MRPL53 (Large ribosomal subunit protein mL53), Bos taurus [Q2HJF1]

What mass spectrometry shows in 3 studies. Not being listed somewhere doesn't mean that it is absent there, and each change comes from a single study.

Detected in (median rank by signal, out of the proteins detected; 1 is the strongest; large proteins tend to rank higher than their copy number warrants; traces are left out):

  granulosa cells	no. 1400 of 4100 (1 study)
  kidney	no. 3200 of 5200 (1 study)

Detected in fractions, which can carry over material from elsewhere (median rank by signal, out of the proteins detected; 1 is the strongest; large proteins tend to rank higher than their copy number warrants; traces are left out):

  heart, mitochondria	no. 650 of 3500 (1 study)